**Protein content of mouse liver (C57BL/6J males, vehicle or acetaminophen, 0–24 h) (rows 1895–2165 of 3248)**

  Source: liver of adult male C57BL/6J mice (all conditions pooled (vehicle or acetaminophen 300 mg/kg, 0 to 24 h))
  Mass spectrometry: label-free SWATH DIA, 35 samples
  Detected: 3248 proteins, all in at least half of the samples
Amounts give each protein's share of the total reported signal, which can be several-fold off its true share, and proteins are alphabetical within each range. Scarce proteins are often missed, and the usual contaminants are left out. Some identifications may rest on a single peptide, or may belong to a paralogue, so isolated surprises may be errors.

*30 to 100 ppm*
Apoptotic chromatin condensation inducer in the nucleus (Acin1); Acetyl-coenzyme A thioesterase (Acot12); Tartrate-resistant acid phosphatase type 5 (Acp5); Lysophosphatidic acid phosphatase type 6 (Acp6); Actin-related protein 2 (Actr2); Adenylosuccinate lyase (Adsl); 1-acyl-sn-glycerol-3-phosphate acyltransferase beta (Agpat2); A-kinase anchor protein 1, mitochondrial (Akap1); Aldo-keto reductase family 1 member C13 (Akr1c13); CD166 antigen (Alcam); Fructose-bisphosphate aldolase C (Aldoc); Protein AMBP (Ambp); Ankyrin repeat and SAM domain-containing protein 1A (Anks1a); Annexin A1 (Anxa1); Aldehyde oxidase 1 (Aox1); AP-2 complex subunit alpha-1 (Ap2a1); Acylamino-acid-releasing enzyme (Apeh); Gamma-secretase subunit APH-1A (Aph1a); Beta-2-glycoprotein 1 (Apoh); Aquaporin-1 (Aqp1); ADP-ribosylation factor 3 (Arf3/Arf1); Rho GTPase-activating protein 42 (Arhgap42); Rho guanine nucleotide exchange factor 12 (Arhgef12); Actin-related protein 2/3 complex subunit 3 (Arpc3); Splicing regulator ARVCF (Arvcf); Asialoglycoprotein receptor 1 (Asgr1); Set1/Ash2 histone methyltransferase complex subunit ASH2 (Ash2l); Aspartyl/asparaginyl beta-hydroxylase (Asph); Tether containing UBX domain for GLUT4 (Aspscr1); Isoaspartyl peptidase/L-asparaginase (Asrgl1).
Outer mitochondrial transmembrane helix translocase (Atad1); Bleomycin hydrolase (Blmh); Carbonic anhydrase 5A, mitochondrial (Ca5a); Calpain-2 catalytic subunit (Capn2); Caveolae-associated protein 2 (Cavin2); Cyclin-dependent kinase 18 (Cdk18); Cell adhesion molecule CEACAM1 (Ceacam1); CCAAT/enhancer-binding protein beta (Cebpb); CUGBP Elav-like family member 1 (Celf1); Carboxylesterase 1E (Ces1e); Cingulin (Cgn); Chitinase-like protein 3 (Chil3); Creatine kinase M-type (Ckm); H(+)/Cl(-) exchange transporter 3 (Clcn3); C-type lectin domain family 4 member G (Clec4g); Clusterin (Clu); Cytidine monophosphate-N-acetylneuraminic acid hydroxylase (Cmah); UMP-CMP kinase (Cmpk1); 2',3'-cyclic-nucleotide 3'-phosphodiesterase (Cnp); Collagen alpha-1(XIV) chain (Col14a1); COP9 signalosome complex subunit 7a (Cops7a); Carnitine O-palmitoyltransferase 1, muscle isoform (Cpt1b); Protein disulfide isomerase Creld2 (Creld2); C-terminal-binding protein 1 (Ctbp1); Catenin beta-1 (Ctnnb1); Pro-cathepsin H (Ctsh); Cullin-1 (Cul1); Cytochrome P450 2C44 (Cyp2c23); Cytochrome P450 4V2 (Cyp4v2); Cytochrome P450 7B1 (Cyp7b1).
Dynactin subunit 1 (Dctn1); Deoxyhypusine synthase (Dhps); RNA helicase (Dhx16); Death-inducer obliterator 1 (Dido1); Divergent protein kinase domain 2A (Dipk2a); DnaJ homolog subfamily C member 30, mitochondrial (Dnajc30); Developmentally-regulated GTP-binding protein 1 (Drg1); Desmocollin-2 (Dsc2); Dual specificity protein phosphatase 3 (Dusp3); Cytoplasmic dynein 1 intermediate chain 2 (Dync1i2); Probable rRNA-processing protein EBP2 (Ebna1bp2); ER degradation-enhancing alpha-mannosidase-like protein 3 (Edem3); Interferon-induced, double-stranded RNA-activated protein kinase (Eif2ak2); Eukaryotic translation initiation factor 3 subunit I (Eif3i); Eukaryotic translation initiation factor 3 subunit J-A (Eif3j1/Eif3j2); Eukaryotic translation initiation factor 4 gamma 2 (Eif4g2); Eukaryotic translation initiation factor 4 gamma 3 (Eif4g3); ELAV-like protein 1 (Elavl1); Elongin-B (Elob); Elongator complex protein 1 (Elp1); EMILIN-1 (Emilin1); ERO1-like protein alpha (Ero1a); Exocyst complex component 3 (Exoc3); Exocyst complex component 3-like 2 (Exoc3l2); Protein Noxp20 (Fam114a1); Tumor necrosis factor receptor superfamily member 6 (Fas); F-box only protein 16 (Fbxo16); NADPH:adrenodoxin oxidoreductase, mitochondrial (Fdxr); Peptidyl-prolyl cis-trans isomerase FKBP8 (Fkbp8); Fibronectin (Fn1).
Ferritin light chain 1 (Ftl1); Far upstream element-binding protein 1 (Fubp1); Far upstream element (FUSE)-binding protein 3 (Fubp3); Cyclin-G-associated kinase (Gak); Galactokinase (Galk1); Lysosomal acid glucosylceramidase (Gba1); Glutaredoxin-related protein 5, mitochondrial (Glrx5); GEM-interacting protein (Gmip); Golgi SNAP receptor complex member 1 (Gosr1); Growth factor receptor-bound protein 14 (Grb14); General transcription factor IIH subunit 2 (Gtf2h2); GTP-binding protein 1 (Gtpbp1); Haloacid dehalogenase-like hydrolase domain-containing protein 2 (Hdhd2); Haloacid dehalogenase-like hydrolase domain-containing protein 3 (Hdhd3); HECT domain E3 ubiquitin protein ligase 4 (Hectd4); Homocysteine-responsive endoplasmic reticulum-resident ubiquitin-like domain member 1 protein (Herpud1); High mobility group nucleosome-binding domain-containing protein 5 (Hmgn5); Heterogeneous nuclear ribonucleoprotein F (Hnrnpf); 15-hydroxyprostaglandin dehydrogenase [NAD(+)] (Hpgd); Heat shock 70 kDa protein 12B (Hspa12b); Heat shock 70 kDa protein 13 (Hspa13); Serine protease HTRA2, mitochondrial (Htra2); Isoamyl acetate-hydrolyzing esterase 1 homolog (Iah1); Isocitrate dehydrogenase [NAD] subunit gamma 1, mitochondrial (Idh3g); GTP-binding protein (Ifi47); NF-kappa-B essential modulator (Ikbkg); Scaffold protein ILK (Ilk); Integrator complex subunit 3 (Ints3); Ras GTPase-activating-like protein IQGAP1 (Iqgap1); Isochorismatase domain-containing protein 1 (Isoc1).
Isochorismatase domain-containing protein 2B (Isoc2b); Junction plakoglobin (Jup); KN motif and ankyrin repeat domain-containing protein 2 (Kank2); Lysine-specific histone demethylase 1A (Kdm1a); Bradykinin (Kng2); Trans-L-3-hydroxyproline dehydratase (L3hypdh); Delta(14)-sterol reductase LBR (Lbr); Vesicular integral-membrane protein VIP36 (Lman2); Leucyl-cystinyl aminopeptidase (Lnpep); Ligand of Numb protein X 2 (Lnx2); Phosphatidate phosphatase LPIN1 (Lpin1); Lipoma-preferred partner homolog (Lpp); Lactotransferrin (Ltf); ADP-ribose glycohydrolase MACROD1 (Macrod1); MAP kinase-activated protein kinase 2 (Mapkapk2); Matrin-3 (Matr3); Malectin (Mlec); MMS19 nucleotide excision repair protein homolog (Mms19); Multiple PDZ domain protein (Mpdz); Protein maestro (Mro); Large ribosomal subunit protein bL21m (Mrpl21); Large ribosomal subunit protein uL3m (Mrpl3); Small ribosomal subunit protein uS10m (Mrps10); Small ribosomal subunit protein mS22 (Mrps22); Small ribosomal subunit protein uS9m (Mrps9); Methylsterol monooxygenase 1 (Msmo1); Translation initiation factor IF-2, mitochondrial (Mtif2); Murinoglobulin-2 (Mug2); N-alpha-acetyltransferase 16, NatA auxiliary subunit (Naa16); N-acetyl-D-glucosamine kinase (Nagk).
Asparagine--tRNA ligase, cytoplasmic (Nars1); NADH dehydrogenase [ubiquinone] 1 alpha subcomplex subunit 6 (Ndufa6); NADH dehydrogenase [ubiquinone] 1 alpha subcomplex assembly factor 4 (Ndufaf4); NADH dehydrogenase [ubiquinone] iron-sulfur protein 5 (Ndufs5); Nucleolar and coiled-body phosphoprotein 1 (Nolc1); Nucleolar protein 58 (Nop58); Nuclear protein localization protein 4 homolog (Nploc4); Nucleoplasmin-3 (Npm3); 5'-nucleotidase domain-containing protein 3 (Nt5dc3); Nuclear migration protein nudC (Nudc); Protein odr-4 homolog (Odr4); Dynamin-like GTPase OPA1, mitochondrial (Opa1); Oligosaccharyltransferase complex subunit OSTC (Ostc); Partitioning defective 3 homolog (Pard3); Phenazine biosynthesis-like domain-containing protein 2 (Pbld2); 3-phosphoinositide-dependent protein kinase 1 (Pdpk1); N-acetylmuramoyl-L-alanine amidase (Pglyrp2); Pleckstrin homology-like domain family B member 2 (Phldb2); Phosphatidylinositol 4-kinase type 2-alpha (Pi4k2a); PTB-containing, cubilin and LRP1-interacting protein (Pid1); Plasminogen (Plg); Plasmalemma vesicle-associated protein (Plvap); DNA-directed RNA polymerase II subunit RPB2 (Polr2b); Protein phosphatase 1A (Ppm1a); Serine/threonine-protein phosphatase 2A catalytic subunit beta isoform (Ppp2cb); Serine/threonine-protein phosphatase 6 regulatory subunit 3 (Ppp6r3); Lysosomal Pro-X carboxypeptidase (Prcp); 5'-AMP-activated protein kinase catalytic subunit alpha-1 (Prkaa1); 5'-AMP-activated protein kinase subunit gamma-1 (Prkag1); U4/U6 small nuclear ribonucleoprotein Prp31 (Prpf31).
Phosphoribosyl pyrophosphate synthase-associated protein 1 (Prpsap1); Exopolyphosphatase PRUNE1 (Prune1); Proteasome subunit beta type-6 (Psmb6); 26S proteasome non-ATPase regulatory subunit 13 (Psmd13); 26S proteasome non-ATPase regulatory subunit 14 (Psmd14); Focal adhesion kinase 1 (Ptk2); Tyrosine-protein phosphatase non-receptor type 23 (Ptpn23); Transcriptional activator protein Pur-alpha (Pura); Peroxidasin homolog (Pxdn); Glycogen phosphorylase, muscle form (Pygm); Ras-related protein Rab-32 (Rab32); Rab3 GTPase-activating protein non-catalytic subunit (Rab3gap2); RalA-binding protein 1 (Ralbp1); Ran-binding protein 3 (Ranbp3); Histone-binding protein RBBP4 (Rbbp4); RNA binding motif protein, X-linked-like-1 (Rbmxl1/Rbmx); Protein RER1 (Rer1); Rho-related GTP-binding protein RhoC (Rhoc/Rhoa); E3 ubiquitin-protein ligase RNF123 (Rnf123); Large ribosomal subunit protein eL19 (Rpl19); Large ribosomal subunit protein uL6 (Rpl9); NAD(P)H oxidoreductase RTN4IP1, mitochondrial (Rtn4ip1); RuvB-like 2 (Ruvbl2); SAP domain-containing ribonucleoprotein (Sarnp); Lysosome membrane protein 2 (Scarb2); Sec1 family domain-containing protein 1 (Scfd1); Syndecan-1 (Sdc1); Succinate dehydrogenase cytochrome b560 subunit, mitochondrial (Sdhc); Sec24-related gene family, member D (S. cerevisiae) (Sec24d); Nucleoporin SEH1 (Seh1l).
Sideroflexin-5 (Sfxn5); NAD-dependent protein deacylase sirtuin-5, mitochondrial (Sirt5); Mitochondrial adenyl nucleotide antiporter SLC25A23 (Slc25a23); Solute carrier family 25 member 45 (Slc25a45); SWI/SNF complex subunit SMARCC2 (Smarcc2); U2 small nuclear ribonucleoprotein A' (Snrpa1); Small nuclear ribonucleoprotein Sm D2 (Snrpd2); Small nuclear ribonucleoprotein Sm D3 (Snrpd3); Sorting nexin-15 (Snx15); Spartin (Spart); Signal peptidase complex subunit 2 (Spcs2); Maspardin (Spg21); Signal recognition particle subunit SRP54 (Srp54); Signal recognition particle receptor subunit alpha (Srpra); Lactosylceramide alpha-2,3-sialyltransferase (St3gal5); StAR-related lipid transfer protein 4 (Stard4); Signal transducer and activator of transcription 5B (Stat5b); ATP-dependent RNA helicase SUPV3L1, mitochondrial (Supv3l1); Surfeit locus protein 4 (Surf4); Heterogeneous nuclear ribonucleoprotein Q (Syncrip); KICSTOR complex protein SZT2 (Szt2); Transcription initiation factor TFIID subunit 6 (Taf6); Antigen peptide transporter 2 (Tap2); Tyrosine aminotransferase (Tat); Tubulin-specific chaperone D (Tbcd); Transducin beta-like protein 2 (Tbl2); Transducin beta-like protein 3 (Tbl3); Testis-expressed gene 16 (Tex16); Acyl-coenzyme A thioesterase THEM4 (Them4); THO complex subunit 3 (Thoc3).
THO complex subunit 6 homolog (Thoc6); TLC domain-containing protein 4 (Tlcd4); Transmembrane protein 43 (Tmem43); Tensin-1 (Tns1); Torsin-1A-interacting protein 1 (Tor1aip1); Tropomyosin alpha-4 chain (Tpm4); Trafficking protein particle complex subunit 13 (Trappc13); Trafficking protein particle complex subunit 4 (Trappc4); CCA tRNA nucleotidyltransferase 1, mitochondrial (Trnt1); Pre-rRNA-processing protein TSR1 homolog (Tsr1); Tubulin beta-2A chain (Tubb2a); Ubiquitin-conjugating enzyme E2 L3 (Ube2l3); UDP-glucose:glycoprotein glucosyltransferase 1 (Uggt1); UDP-glucuronosyltransferase (Ugt1a5); UDP-glucuronosyltransferase 1A6 (Ugt1a6); UDP-glucuronosyltransferase (Ugt1a6b); Beta-ureidopropionase (Upb1); 5-hydroxyisourate hydrolase (Urah); Ubiquitin carboxyl-terminal hydrolase 24 (Usp24); Ubiquitin carboxyl-terminal hydrolase 47 (Usp47); Ubiquitin carboxyl-terminal hydrolase 5 (Usp5); U3 small nucleolar RNA-associated protein 4 homolog (Utp4); Vacuolar protein sorting-associated protein 33A (Vps33a); Vitronectin (Vtn); WW domain-containing adapter protein with coiled-coil (Wac); WD repeat-containing protein 11 (Wdr11); WD and tetratricopeptide repeats protein 1 (Wdtc1); Exportin-1 (Xpo1); 5'-3' exoribonuclease 2 (Xrn2); Transcriptional coactivator YAP1 (Yap1).
Zinc finger CCCH domain-containing protein 4 (Zc3h4).